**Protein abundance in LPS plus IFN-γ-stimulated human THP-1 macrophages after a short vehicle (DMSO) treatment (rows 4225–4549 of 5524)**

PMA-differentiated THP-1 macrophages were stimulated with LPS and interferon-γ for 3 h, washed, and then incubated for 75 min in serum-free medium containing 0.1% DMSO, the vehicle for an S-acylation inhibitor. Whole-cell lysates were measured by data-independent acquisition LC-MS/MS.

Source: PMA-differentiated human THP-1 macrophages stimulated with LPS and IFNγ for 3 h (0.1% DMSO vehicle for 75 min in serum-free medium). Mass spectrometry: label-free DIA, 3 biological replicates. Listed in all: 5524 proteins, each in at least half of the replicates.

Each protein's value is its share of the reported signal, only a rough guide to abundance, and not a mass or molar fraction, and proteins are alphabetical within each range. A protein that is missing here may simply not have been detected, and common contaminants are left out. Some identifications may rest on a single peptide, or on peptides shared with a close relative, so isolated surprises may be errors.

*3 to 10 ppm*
- ATP-dependent translocase ABCB1 (ABCB1) [P08183]
- ATP-binding cassette sub-family C member 3 (ABCC3) [O15438]
- ATP-binding cassette sub-family C member 4 (ABCC4) [O15439]
- Adenosine deaminase 2 (ADA2) [Q9NZK5]
- Disintegrin and metalloproteinase domain-containing protein 28 (ADAM28) [Q9UKQ2]
- Beta-adducin (ADD2) [P35612]
- Gamma-adducin (ADD3) [Q9UEY8]
- ATPase family gene 2 protein homolog B (AFG2B) [Q9BVQ7]
- Cytosolic carboxypeptidase 1 (AGTPBP1) [Q9UPW5]
- A-kinase anchor protein 9 (AKAP9) [Q99996]
- Succinate-semialdehyde dehydrogenase, mitochondrial (ALDH5A1) [P51649]
- Ankyrin repeat domain-containing protein 13D (ANKRD13D) [Q6ZTN6]
- Serine/threonine-protein phosphatase 6 regulatory ankyrin repeat subunit C (ANKRD52) [Q8NB46]
- Anoctamin-10 (ANO10) [Q9NW15]
- Annexin A3 (ANXA3) [P12429]
- AP-4 complex subunit epsilon-1 (AP4E1) [Q9UPM8]
- AP-5 complex subunit zeta-1 (AP5Z1) [O43299]
- DCC-interacting protein 13-beta (APPL2) [Q8NEU8]
- ADP-ribosylation factor-related protein 1 (ARFRP1) [Q13795]
- Rho GTPase-activating protein 10 (ARHGAP10) [A1A4S6]
- Rho guanine nucleotide exchange factor 12 (ARHGEF12) [Q9NZN5]
- AT-rich interactive domain-containing protein 2 (ARID2) [Q68CP9]
- E3 ubiquitin-protein ligase ARIH2 (ARIH2) [O95376]
- Armadillo repeat-containing protein 6 (ARMC6) [Q6NXE6]
- Cyclic AMP-dependent transcription factor ATF-7 (ATF7) [P17544]
- Activating transcription factor 7-interacting protein 1 (ATF7IP) [Q6VMQ6]
- Phospholipid-transporting ATPase IG (ATP11C) [Q8NB49]
- Polyamine-transporting ATPase 13A3 (ATP13A3) [Q9H7F0]
- Probable phospholipid-transporting ATPase IIB (ATP9B) [O43861]
- ATP synthase mitochondrial F1 complex assembly factor 1 (ATPAF1) [Q5TC12]
- Aurora kinase A (AURKA) [O14965]
- B-cell CLL/lymphoma 9-like protein (BCL9L) [Q86UU0]
- Breakpoint cluster region protein (BCR) [P11274]
- Dehydrogenase/reductase SDR family member 6 (BDH2) [Q9BUT1]
- Bridge-like lipid transfer protein family member 1 (BLTP1) [Q2LD37]
- Bridge-like lipid transfer protein family member 3B (BLTP3B) [A0JNW5]
- BCL2/adenovirus E1B 19 kDa protein-interacting protein 2 (BNIP2) [Q12982]
- BLOC-1-related complex subunit 5 (BORCS5) [Q969J3]
- Integrator complex assembly factor BRAT1 (BRAT1) [Q6PJG6]
- Bromodomain-containing protein 3 (BRD3) [Q15059]
- Bromodomain-containing protein 9 (BRD9) [Q9H8M2]
- Breast cancer metastasis-suppressor 1 (BRMS1) [Q9HCU9]
- BSD domain-containing protein 1 (BSDC1) [Q9NW68]
- UPF0696 protein C11orf68 (C11orf68) [Q9H3H3]
- Uncharacterized protein C19orf47 (C19orf47) [Q8N9M1]
- Uncharacterized protein C3orf38 (C3orf38) [Q5JPI3]
- Carnosine N-methyltransferase (CARNMT1) [Q8N4J0]
- Chromobox protein homolog 8 (CBX8) [Q9HC52]
- Coiled-coil domain-containing protein 28A (CCDC28A) [Q8IWP9]
- Mitochondrial potassium channel (CCDC51) [Q96ER9]
- Coiled-coil domain-containing protein 91 (CCDC91) [Q7Z6B0]
- Cerebral cavernous malformations 2 protein (CCM2) [Q9BSQ5]
- Cyclin-H (CCNH) [P51946]
- Cyclin-T1 (CCNT1) [O60563]
- Immunoglobulin superfamily member 2 (CD101) [Q93033]
- CMRF35-like molecule 1 (CD300LF) [Q8TDQ1]
- Translation initiation factor eIF2 assembly protein (CDC123) [O75794]
- Serine/threonine-protein kinase MRCK beta (CDC42BPB) [Q9Y5S2]
- Borealin (CDCA8) [Q53HL2]
- CDK5 regulatory subunit-associated protein 2 (CDK5RAP2) [Q96SN8]
- Cyclin-dependent kinase 7 (CDK7) [P50613]
- Major centromere autoantigen B (CENPB) [P07199]
- Cocaine esterase (CES2) [O00748]
- Chromatin assembly factor 1 subunit A (CHAF1A) [Q13111]
- Carbohydrate sulfotransferase 11 (CHST11) [Q9NPF2]
- Cytosolic iron-sulfur assembly component 2B (CIAO2B) [Q9Y3D0]
- Protein capicua homolog (CIC) [Q96RK0]
- Citron Rho-interacting kinase (CIT) [O14578]
- Cytoskeleton-associated protein 2-like (CKAP2L) [Q8IYA6]
- Cyclin-dependent kinases regulatory subunit 2 (CKS2) [P33552]
- CLK4-associating serine/arginine rich protein (CLASRP) [Q8N2M8]
- Consortin (CNST) [Q6PJW8]
- COMM domain-containing protein 7 (COMMD7) [Q86VX2]
- Cytochrome c oxidase assembly protein COX19 (COX19) [Q49B96]
- CREB-binding protein (CREBBP) [Q92793]
- CREB-regulated transcription coactivator 1 (CRTC1) [Q6UUV9]
- Casein kinase I isoform delta (CSNK1D) [P48730]
- Pre-mRNA-splicing factor CWC25 homolog (CWC25) [Q9NXE8]
- CXXC-type zinc finger protein 1 (CXXC1) [Q9P0U4]
- Cytochrome P450 7B1 (CYP7B1) [O75881]
- DDB1- and CUL4-associated factor 10 (DCAF10) [Q5QP82]
- DNA damage-binding protein 2 (DDB2) [Q92466]
- DENN domain-containing protein 1C (DENND1C) [Q8IV53]
- Short-chain dehydrogenase/reductase 3 (DHRS3) [O75911]
- ATP-dependent RNA helicase DHX33 (DHX33) [Q9H6R0]
- Disrupted in schizophrenia 1 protein (DISC1) [Q9NRI5]
- Docking protein 1 (DOK1) [Q99704]
- Epidermal growth factor receptor kinase substrate 8 (EPS8) [Q12929]
- Acyl-CoA (8-3)-desaturase (FADS1) [O60427]
- Protein FAM76B (FAM76B) [Q5HYJ3]
- Fanconi anemia group D2 protein (FANCD2) [Q9BXW9]
- Fatty acyl-CoA reductase 2 (FAR2) [Q96K12]
- F-box only protein 4 (FBXO4) [Q9UKT5]
- rRNA-processing protein FCF1 homolog (FCF1) [Q9Y324]
- Tyrosine-protein kinase Fes/Fps (FES) [P07332]
- FYVE, RhoGEF and PH domain-containing protein 2 (FGD2) [Q7Z6J4]
- Tyrosine-protein kinase Fgr (FGR) [P09769]
- Polyphosphoinositide phosphatase (FIG4) [Q92562]
- Focadhesin (FOCAD) [Q5VW36]
- Forkhead box protein K2 (FOXK2) [Q01167]
- Folylpolyglutamate synthase, mitochondrial (FPGS) [Q05932]
- Protein furry homolog (FRY) [Q5TBA9]
- Glutamyl-tRNA(Gln) amidotransferase subunit B, mitochondrial (GATB) [O75879]
- Ganglioside-induced differentiation-associated protein 1 (GDAP1) [Q8TB36]
- Gem-associated protein 4 (GEMIN4) [P57678]
- FAD-linked sulfhydryl oxidase ALR (GFER) [P55789]
- Vitamin K-dependent gamma-carboxylase (GGCX) [P38435]
- Glucocorticoid modulatory element-binding protein 2 (GMEB2) [Q9UKD1]
- G patch domain-containing protein 11 (GPATCH11) [Q8N954]
- Maleylacetoacetate isomerase (GSTZ1) [O43708]
- Translation factor GUF1, mitochondrial (GUF1) [Q8N442]
- Glucoside xylosyltransferase 1 (GXYLT1) [Q4G148]
- HAUS augmin-like complex subunit 2 (HAUS2) [Q9NVX0]
- HAUS augmin-like complex subunit 4 (HAUS4) [Q9H6D7]
- HAUS augmin-like complex subunit 5 (HAUS5) [O94927]
- HEAT repeat-containing protein 6 (HEATR6) [Q6AI08]
- E3 ubiquitin-protein ligase HECTD3 (HECTD3) [Q5T447]
- Lymphoid-specific helicase (HELLS) [Q9NRZ9]
- Methyltransferase HEMK2 (HEMK2) [Q9Y5N5]
- Huntingtin-interacting protein 1 (HIP1) [O00291]
- HIRA-interacting protein 3 (HIRIP3) [Q9BW71]
- Transcription factor HIVEP3 (HIVEP3) [Q5T1R4]
- 3-hydroxy-3-methylglutaryl-coenzyme A reductase (HMGCR) [P04035]
- BLOC-2 complex member HPS3 (HPS3) [Q969F9]
- ICOS ligand (ICOSLG) [O75144]
- Iduronate 2-sulfatase (IDS) [P22304]
- Interferon-induced protein 44 (IFI44) [Q8TCB0]
- Insulin-like growth factor-binding protein 7 (IGFBP7) [Q16270]
- Interleukin-10 receptor subunit beta (IL10RB) [Q08334]
- Inositol polyphosphate 4-phosphatase type II (INPP4B) [O15327]
- Interferon regulatory factor 2-binding protein 1 (IRF2BP1) [Q8IU81]
- Integral membrane protein 2C (ITM2C) [Q9NQX7]
- Inositol 1,4,5-trisphosphate receptor-interacting protein (ITPRIP) [Q8IWB1]
- Influenza virus NS1A-binding protein (IVNS1ABP) [Q9Y6Y0]
- Histone acetyltransferase KAT7 (KAT7) [O95251]
- Histone acetyltransferase KAT8 (KAT8) [Q9H7Z6]
- BTB/POZ domain-containing protein KCTD18 (KCTD18) [Q6PI47]
- Kelch-like ECH-associated protein 1 (KEAP1) [Q14145]
- Dyslexia-associated protein KIAA0319-like protein (KIAA0319L) [Q8IZA0]
- Kinesin-like protein KIF13B (KIF13B) [Q9NQT8]
- Kinesin light chain 4 (KLC4) [Q9NSK0]
- Trans-3-hydroxy-L-proline dehydratase (L3HYPDH) [Q96EM0]
- LIM domain-binding protein 1 (LDB1) [Q86U70]
- Leukocyte receptor cluster member 8 (LENG8) [Q96PV6]
- Leukocyte immunoglobulin-like receptor subfamily B member 2 (LILRB2) [Q8N423]
- Lon protease homolog 2, peroxisomal (LONP2) [Q86WA8]
- Leucine-rich repeat-containing protein 14 (LRRC14) [Q15048]
- Mitogen-activated protein kinase kinase kinase 4 (MAP3K4) [Q9Y6R4]
- MAP7 domain-containing protein 3 (MAP7D3) [Q8IWC1]
- Target of rapamycin complex 2 subunit MAPKAP1 (MAPKAP1) [Q9BPZ7]
- E3 ubiquitin-protein ligase MARCHF5 (MARCHF5) [Q9NX47]
- Germinal-center associated nuclear protein (MCM3AP) [O60318]
- Mediator of RNA polymerase II transcription subunit 12 (MED12) [Q93074]
- Mediator of RNA polymerase II transcription subunit 16 (MED16) [Q9Y2X0]
- Mediator of RNA polymerase II transcription subunit 19 (MED19) [A0JLT2]
- Mediator of RNA polymerase II transcription subunit 27 (MED27) [Q6P2C8]
- RNA N(6)-adenosine-methyltransferase METTL16 (METTL16) [Q86W50]
- Methyltransferase-like 26 (METTL26) [Q96S19]
- Lysosomal dipeptide transporter MFSD1 (MFSD1) [Q9H3U5]
- MAX gene-associated protein (MGA) [Q8IWI9]
- Microphthalmia-associated transcription factor (MITF) [O75030]
- DNA mismatch repair protein Mlh1 (MLH1) [P40692]
- Malonyl-CoA decarboxylase, mitochondrial (MLYCD) [O95822]
- Methylmalonic aciduria type A protein, mitochondrial (MMAA) [Q8IVH4]
- DNA-3-methyladenine glycosylase (MPG) [P29372]
- MRG/MORF4L-binding protein (MRGBP) [Q9NV56]
- Maestro heat-like repeat-containing protein family member 1 (MROH1) [Q8NDA8]
- DNA mismatch repair protein Msh3 (MSH3) [P20585]
- Methenyltetrahydrofolate synthase domain-containing protein (MTHFSD) [Q2M296]
- Mitochondrial ubiquitin ligase activator of NFKB 1 (MUL1) [Q969V5]
- Multivesicular body subunit 12A (MVB12A) [Q96EY5]
- Myosin light chain kinase, smooth muscle (MYLK) [Q15746]
- NGFI-A-binding protein 2 (NAB2) [Q15742]
- Condensin-2 complex subunit G2 (NCAPG2) [Q86XI2]
- Condensin-2 complex subunit H2 (NCAPH2) [Q6IBW4]
- E3 ubiquitin-protein ligase NEDD4 (NEDD4) [P46934]
- Merlin (NF2) [P35240]
- NFAT activation molecule 1 (NFAM1) [Q8NET5]
- Nuclear factor of activated T-cells, cytoplasmic 1 (NFATC1) [O95644]
- NF-kappa-B inhibitor epsilon (NFKBIE) [O00221]
- Nuclear transcription factor Y subunit alpha (NFYA) [P23511]
- Nipped-B-like protein (NIPBL) [Q6KC79]
- Nucleoside diphosphate kinase 6 (NME6) [O75414]
- Nuclear receptor-binding factor 2 (NRBF2) [Q96F24]
- Histone-lysine N-methyltransferase NSD3 (NSD3) [Q9BZ95]
- 5'(3')-deoxyribonucleotidase, cytosolic type (NT5C) [Q8TCD5]
- N-terminal Xaa-Pro-Lys N-methyltransferase 1 (NTMT1) [Q9BV86]
- Inositol polyphosphate 5-phosphatase OCRL (OCRL) [Q01968]
- Prolyl 3-hydroxylase OGFOD1 (OGFOD1) [Q8N543]
- Origin recognition complex subunit 5 (ORC5) [O43913]
- PPP2R1A-PPP2R2A-interacting phosphatase regulator 1 (PABIR1) [Q96E09]
- Phosphofurin acidic cluster sorting protein 1 (PACS1) [Q6VY07]
- Protein-arginine deiminase type-2 (PADI2) [Q9Y2J8]
- Platelet-activating factor acetylhydrolase 2, cytoplasmic (PAFAH2) [Q99487]
- Serine/threonine-protein kinase PAK 4 (PAK4) [O96013]
- PAX3- and PAX7-binding protein 1 (PAXBP1) [Q9Y5B6]
- cGMP-inhibited 3',5'-cyclic phosphodiesterase 3B (PDE3B) [Q13370]
- Peroxisomal trans-2-enoyl-CoA reductase (PECR) [Q9BY49]
- Peroxisomal ATPase PEX1 (PEX1) [O43933]
- Peroxisomal ATPase PEX6 (PEX6) [Q13608]
- Phosphatase and actin regulator 2 (PHACTR2) [O75167]
- PHD finger protein 3 (PHF3) [Q92576]
- Phosphatidylinositol 4-phosphate 3-kinase C2 domain-containing subunit alpha (PIK3C2A) [O00443]
- Phosphatidylinositol 4,5-bisphosphate 3-kinase catalytic subunit beta isoform (PIK3CB) [P42338]
- Phosphatidylinositol 4,5-bisphosphate 3-kinase catalytic subunit gamma isoform (PIK3CG) [P48736]
- Pleckstrin homology domain-containing family O member 1 (PLEKHO1) [Q53GL0]
- DNA polymerase beta (POLB) [P06746]
- DNA polymerase delta subunit 4 (POLD4) [Q9HCU8]
- DNA-directed RNA polymerase II subunit RPB11-a (POLR2J/POLR2J2/POLR2J3) [P52435]
- DNA-directed RNA polymerases I, II, and III subunit RPABC5 (POLR2L) [P62875]
- DNA-directed RNA polymerase III subunit RPC3 (POLR3C) [Q9BUI4]
- DNA-directed RNA polymerase III subunit RPC4 (POLR3D) [P05423]
- Ribonuclease P protein subunit p29 (POP4) [O95707]
- Periphilin-1 (PPHLN1) [Q8NEY8]
- DNA primase large subunit (PRIM2) [P49643]
- Serine/threonine-protein kinase D2 (PRKD2) [Q9BZL6]
- Phosphatidylglycerophosphatase and protein-tyrosine phosphatase 1 (PTPMT1) [Q8WUK0]
- Glutaminyl-peptide cyclotransferase-like protein (QPCTL) [Q9NXS2]
- Ras-related protein Rab-2B (RAB2B) [Q8WUD1]
- Rab GTPase-binding effector protein 2 (RABEP2) [Q9H5N1]
- Rab5 GDP/GTP exchange factor (RABGEF1) [Q9UJ41]
- Cell cycle checkpoint control protein RAD9A (RAD9A) [Q99638]
- Ankycorbin (RAI14) [Q9P0K7]
- Rap guanine nucleotide exchange factor 6 (RAPGEF6) [Q8TEU7]
- Ras GTPase-activating protein 3 (RASA3) [Q14644]
- RNA-binding protein 38 (RBM38) [Q9H0Z9]
- RCC1 domain-containing protein 1 (RCCD1) [A6NED2]
- ATP-dependent DNA helicase Q4 (RECQL4) [O94761]
- Retroelement silencing factor 1 (RESF1) [Q9HCM1]
- Inactive rhomboid protein 2 (RHBDF2) [Q6PJF5]
- Receptor-interacting serine/threonine-protein kinase 3 (RIPK3) [Q9Y572]
- RNA polymerase II-associated protein 1 (RPAP1) [Q9BWH6]
- Ribonuclease P protein subunit p38 (RPP38) [P78345]
- Active regulator of SIRT1 (RPS19BP1) [Q86WX3]
- Ribosomal protein S6 kinase beta-1 (RPS6KB1) [P23443]
- Mitochondrial mRNA pseudouridine synthase RPUSD3 (RPUSD3) [Q6P087]
- Reticulon-2 (RTN2) [O75298]
- Retinoic acid receptor RXR-beta (RXRB) [P28702]
- Sterile alpha motif domain-containing protein 1 (SAMD1) [Q6SPF0]
- Spindle assembly abnormal protein 6 homolog (SASS6) [Q6UVJ0]
- Protein strawberry notch homolog 1 (SBNO1) [A3KN83]
- Secretory carrier-associated membrane protein 4 (SCAMP4) [Q969E2]
- Secernin-3 (SCRN3) [Q0VDG4]
- Selenoprotein N (SELENON) [Q9NZV5]
- Histone-lysine N-methyltransferase SETDB1 (SETDB1) [Q15047]
- Sideroflexin-2 (SFXN2) [Q96NB2]
- Sharpin (SHARPIN) [Q9H0F6]
- Leucine-rich repeat protein SHOC-2 (SHOC2) [Q9UQ13]
- Sedoheptulokinase (SHPK) [Q9UHJ6]
- Sialic acid-binding Ig-like lectin 5 (SIGLEC5) [O15389]
- NAD-dependent protein deacetylase sirtuin-3, mitochondrial (SIRT3) [Q9NTG7]
- NAD-dependent protein deacylase sirtuin-5, mitochondrial (SIRT5) [Q9NXA8]
- ADP/ATP translocase 1 (SLC25A4) [P12235]
- Equilibrative nucleoside transporter 1 (SLC29A1) [Q99808]
- Sodium-coupled neutral amino acid symporter 2 (SLC38A2) [Q96QD8]
- Sodium/hydrogen exchanger 9 (SLC9A9) [Q8IVB4]
- Pre-mRNA-splicing factor SLU7 (SLU7) [O95391]
- SWI/SNF-related matrix-associated actin-dependent regulator of chromatin subfamily A containing DEAD/H box 1 (SMARCAD1) [Q9H4L7]
- Structural maintenance of chromosomes protein 5 (SMC5) [Q8IY18]
- Sphingomyelin phosphodiesterase 2 (SMPD2) [O60906]
- Smad nuclear-interacting protein 1 (SNIP1) [Q8TAD8]
- Sorting nexin-29 (SNX29) [Q8TEQ0]
- Sorting nexin-8 (SNX8) [Q9Y5X2]
- Sperm-associated antigen 7 (SPAG7) [O75391]
- Spermatogenesis-associated protein 20 (SPATA20) [Q8TB22]
- Microtubule nucleation factor SSNA1 (SSNA1) [O43805]
- StAR-related lipid transfer protein 3 (STARD3) [Q14849]
- STARD3 N-terminal-like protein (STARD3NL) [O95772]
- Signal transducer and activator of transcription 5B (STAT5B) [P51692]
- Serine/threonine-protein kinase 17B (STK17B) [O94768]
- Transcription initiation factor TFIID subunit 10 (TAF10) [Q12962]
- Transcription initiation factor TFIID subunit 5 (TAF5) [Q15542]
- TAF5-like RNA polymerase II p300/CBP-associated factor-associated factor 65 kDa subunit 5L (TAF5L) [O75529]
- Transcription initiation factor TFIID subunit 6 (TAF6) [P49848]
- Transcription initiation factor TFIID subunit 8 (TAF8) [Q7Z7C8]
- Transcription initiation factor TFIID subunit 9B (TAF9B) [Q9HBM6]
- tRNA (guanosine(18)-2'-O)-methyltransferase TARBP1 (TARBP1) [Q13395]
- TBC1 domain family member 17 (TBC1D17) [Q9HA65]
- TBC1 domain family member 20 (TBC1D20) [Q96BZ9]
- TBC1 domain family member 22A (TBC1D22A) [Q8WUA7]
- Transcription factor 12 (TCF12) [Q99081]
- Tudor domain-containing protein 3 (TDRD3) [Q9H7E2]
- Transmembrane channel-like protein 6 (TMC6) [Q7Z403]
- Transmembrane protein 11, mitochondrial (TMEM11) [P17152]
- Transmembrane protein 120A (TMEM120A) [Q9BXJ8]
- Transmembrane protein 131 (TMEM131) [Q92545]
- Tonsoku-like protein (TONSL) [Q96HA7]
- TNF receptor-associated factor 3 (TRAF3) [Q13114]
- Trafficking protein particle complex subunit 10 (TRAPPC10) [P48553]
- Tripartite motif-containing protein 2 (TRIM2) [Q9C040]
- Tripartite motif-containing protein 59 (TRIM59) [Q8IWR1]
- E3 ubiquitin-protein ligase TRIM65 (TRIM65) [Q6PJ69]
- tRNA (adenine(58)-N(1))-methyltransferase non-catalytic subunit TRM6 (TRMT6) [Q9UJA5]
- tRNA (adenine(58)-N(1))-methyltransferase catalytic subunit TRMT61A (TRMT61A) [Q96FX7]
- tRNA selenocysteine 1-associated protein 1 (TRNAU1AP) [Q9NX07]
- tRNA-splicing endonuclease subunit Sen15 (TSEN15) [Q8WW01]
- tRNA-splicing endonuclease subunit Sen34 (TSEN34) [Q9BSV6]
- Tubulin alpha-1A chain (TUBA1A) [Q71U36]
- Tumor suppressor candidate gene 1 protein (TUSC1) [Q2TAM9]
- Thioredoxin domain-containing protein 11 (TXNDC11) [Q6PKC3]
- E3 ubiquitin-protein ligase UBR1 (UBR1) [Q8IWV7]
- E3 ubiquitin-protein ligase UBR2 (UBR2) [Q8IWV8]
- UBX domain-containing protein 6 (UBXN6) [Q9BZV1]
- Regulator of nonsense transcripts 2 (UPF2) [Q9HAU5]
- Ubiquitin carboxyl-terminal hydrolase 16 (USP16) [Q9Y5T5]
- Tubulinyl-Tyr carboxypeptidase 1 (VASH1) [Q7L8A9]
- Guanine nucleotide exchange factor VAV2 (VAV2) [P52735]
- Vitamin K epoxide reductase complex subunit 1-like protein 1 (VKORC1L1) [Q8N0U8]
- Vacuolar ATPase assembly protein VMA22 (VMA22) [Q96NT0]
- Vacuolar protein sorting-associated protein 37C (VPS37C) [A5D8V6]
- Vacuolar protein sorting-associated protein 41 homolog (VPS41) [P49754]
- Vacuolar protein sorting-associated protein 72 homolog (VPS72) [Q15906]
- Serine/threonine-protein kinase VRK3 (VRK3) [Q8IV63]
- WAS protein family homolog 2 (WASH2P/WASH3P) [Q6VEQ5]
- WD repeat-containing protein 13 (WDR13) [Q9H1Z4]
- WD repeat domain phosphoinositide-interacting protein 3 (WDR45B) [Q5MNZ6]
- Integrator complex assembly factor WDR73 (WDR73) [Q6P4I2]
- DNA repair protein complementing XP-C cells (XPC) [Q01831]
- Zinc finger and BTB domain-containing protein 7A (ZBTB7A) [O95365]
- Probable ribonuclease ZC3H12D (ZC3H12D) [A2A288]
- Palmitoyltransferase ZDHHC13 (ZDHHC13) [Q8IUH4]
- Zinc finger protein 318 (ZNF318) [Q5VUA4]
- Zinc finger protein 384 (ZNF384) [Q8TF68]
- Zinc finger protein 593 (ZNF593) [O00488]
- Zinc finger ZZ-type and EF-hand domain-containing protein 1 (ZZEF1) [O43149]